ATP-dependent RNA helicase SUB2 (SUB2) in Saccharomyces cerevisiae

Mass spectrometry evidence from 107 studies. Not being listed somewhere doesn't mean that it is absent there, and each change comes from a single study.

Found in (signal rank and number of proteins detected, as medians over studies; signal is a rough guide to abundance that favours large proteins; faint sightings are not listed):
• meiotic cells | #230 of 2600 (1 study)
• cultured cells | #240 of 2800 (93 studies, middle half 180 to 340)
• colonies | #360 of 2500 (1 study)

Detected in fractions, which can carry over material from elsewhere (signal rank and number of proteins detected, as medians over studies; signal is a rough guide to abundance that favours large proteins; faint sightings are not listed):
• cultured cells, cytosol | #110 of 2600 (1 study)
• cultured cells, 1,000 g pellet | #160 of 3900 (1 study)
• cultured cells, 24,000 g pellet | #160 of 3400 (1 study)
• cultured cells, 12,000 g pellet | #180 of 3600 (1 study)
• cultured cells, 6,000 g pellet | #190 of 4000 (1 study)
• cultured cells, 3,000 g pellet | #200 of 3900 (1 study)
• cultured cells, 78,000 g pellet | #170 of 2800 (1 study)
• cultured cells, soluble fraction | #180 of 2200 (4 studies, 160 to 220)
• cultured cells, insoluble fraction | #240 of 3000 (2 studies, 120 to 360)
• cultured cells, ER membranes, Rtn1 immunoisolation | #290 of 2300 (1 study)
• cultured cells, nucleus | #360 of 3400 (2 studies, 270 to 450)
• cultured cells, carbonate-washed membranes | #340 of 2900 (1 study)
• cultured cells, ER membranes, Elo3 immunoisolation | #300 of 2100 (1 study)
• cultured cells, crude membranes | #390 of 3500 (1 study)
• cultured cells, chromatin | #440 of 4300 (2 studies, 300 to 580)
• cultured cells, monosome fraction F1 | #210 of 1000 (1 study)
• cultured cells, polysome fraction F2 (disomes) | #240 of 920 (1 study)
• cultured cells, polysome fraction F3 | #240 of 840 (1 study)
• cultured cells, mitochondria | #1200 of 4100 (1 study)

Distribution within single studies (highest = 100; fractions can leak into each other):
• fractions of cultured cells: whole 100, carbonate-washed membranes 75, crude membranes 66, ER membranes, Rtn1 immunoisolation 56
• fractions of cultured cells: cytosol 100, 1,000 g pellet 47, 3,000 g pellet 42, 78,000 g pellet 40, down to 6,000 g pellet 32

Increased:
• nitrogen limitation (C/N 30) vs carbon limitation, in Saccharomyces cerevisiae chemostat cultures at dilution rate 0.2 per hour: 1.4x (n=2)
• nitrogen limitation (C/N 50) vs carbon limitation, in Saccharomyces cerevisiae chemostat cultures at dilution rate 0.2 per hour: 1.6x (n=2)
• nitrogen limitation (C/N 115) vs carbon limitation, in Saccharomyces cerevisiae chemostat cultures at dilution rate 0.2 per hour: 1.7x (n=2)
• desiccated and rehydrated soluble fraction vs total lysate, in clarified lysate of Saccharomyces cerevisiae BY4742 cells from log-phase culture: 1.5x (n=3)

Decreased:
• 37 °C for 60 min vs 25 °C, wild type, in Saccharomyces cerevisiae cells: 1.8x (n=3)
• prior heat shock vs no heat shock, 1 h glucose starvation, in haploid Saccharomyces cerevisiae cells grown in SCD medium: 1.6x (n=4)

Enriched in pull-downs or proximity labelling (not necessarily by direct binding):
• GFP-Sgt1 pull-down vs GFP alone, at 30 °C, in anti-GFP pull-downs from Saccharomyces cerevisiae cells expressing GFP or GFP-Sgt1: 3.4x (n=4)
• GFP-Sgt1 pull-down vs GFP alone, after heat shock at 42 °C for 30 min, in anti-GFP pull-downs from Saccharomyces cerevisiae cells expressing GFP or GFP-Sgt1: 2.5x (n=4)
• Dhh1-TAP pull-down vs total extract, in TAP-tag purifications from Saccharomyces cerevisiae cells vs total protein extract of Saccharomyces cerevisiae cells: 40x (n=3)
• Taf2-Flag pull-down vs untagged strain, in anti-FLAG pull-downs from Saccharomyces cerevisiae cells: 2.2x (n=3)
• Phb2-FLAG pull-down vs untagged wild-type control, LDS elution, in anti-FLAG pull-downs from lysed mitochondria of Saccharomyces cerevisiae: 2.7x (n=3)

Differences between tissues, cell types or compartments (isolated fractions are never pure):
• pellet vs supernatant fraction, unstressed, in high-speed sedimentation fractions of cross-linked lysate of Saccharomyces cerevisiae cells expressing Myc-tagged Tpk3: 4.2x lower (n=3)

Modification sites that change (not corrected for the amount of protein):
• S13 phosphorylation (Q07478): heat shock vs exponential growth, both untreated, in Saccharomyces cerevisiae cells grown in SD medium: quantified only in heat shock untreated (n=3)
• S13 phosphorylation (Q07478): starvation vs exponential growth, in Saccharomyces cerevisiae BY4741 cells: 4.9x lower (n=2)
• S2 phosphorylation (Q07478): SPO11 (DNA breaks) vs spo11-Y135F catalytic mutant (no breaks), in meiotic prophase-arrested ndt80 pph3 deletion Saccharomyces cerevisiae diploid cells: 8.3x higher (n=3)
• S55 phosphorylation (Q07478): starvation vs exponential growth, in Saccharomyces cerevisiae BY4741 cells: 3.3x higher (n=2)
• S74 phosphorylation (Q07478): 8 days of starvation vs exponential growth, both untreated, in Saccharomyces cerevisiae cells grown in SD medium: 24x higher (n=3)